Metallophos domain-containing protein (CPPED1), Cavia porcellus

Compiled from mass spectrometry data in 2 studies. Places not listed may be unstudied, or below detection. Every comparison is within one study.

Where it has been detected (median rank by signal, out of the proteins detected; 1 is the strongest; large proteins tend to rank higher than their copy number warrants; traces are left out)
- sclera [no. 1300 of 6100 (1 study)]
- retina [no. 1400 of 6600 (1 study)]
- choroid [no. 1800 of 6700 (1 study)]

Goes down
- left ventricle free wall of guinea pig hearts; aortic constriction plus isoproterenol heart failure vs sham control: 1.3x (n=4)